**Macaca fascicularis V-type proton ATPase subunit H (ATP6V1H)**

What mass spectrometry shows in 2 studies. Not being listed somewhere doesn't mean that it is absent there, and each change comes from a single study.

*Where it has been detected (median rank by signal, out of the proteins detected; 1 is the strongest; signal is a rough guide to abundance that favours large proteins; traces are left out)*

- cerebral cortex [no. 290 of 5300 (1 study)]
- spinal cord [no. 720 of 5200 (1 study)]

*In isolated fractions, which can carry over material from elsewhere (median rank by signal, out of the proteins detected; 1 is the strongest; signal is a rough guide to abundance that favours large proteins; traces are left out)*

- cerebral cortex, synaptosomes [no. 550 of 7900 (1 study)]